# essC, Type VII secretion system protein EssC, Staphylococcus aureus

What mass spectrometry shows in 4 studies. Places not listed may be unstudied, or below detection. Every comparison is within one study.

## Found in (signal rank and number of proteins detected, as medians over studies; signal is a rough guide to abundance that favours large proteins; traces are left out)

- cultured cells — rank 840 of 1600 (2 studies, 820 to 860)

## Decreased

- crizotinib (0.5x MIC, 1 h) vs untreated — S. aureus Newman cultured in TSB — 1.9x (n=3)
- monensin-resistant mutant 2 vs susceptible parent strain — Staphylococcus aureus USA300 JE2 strains grown in Mueller-Hinton broth — 1.6x (n=2)
- monensin-resistant mutant 3 vs susceptible parent strain — Staphylococcus aureus USA300 JE2 strains grown in Mueller-Hinton broth — 1.8x (n=2)
- monensin-resistant mutant 4 vs susceptible parent strain — Staphylococcus aureus USA300 JE2 strains grown in Mueller-Hinton broth — 1.3x (n=2)
- 3.13 µM I16 vs DMSO, stationary phase — Staphylococcus aureus NCTC 8325 cultures in stationary growth phase — 4.4x (n=3)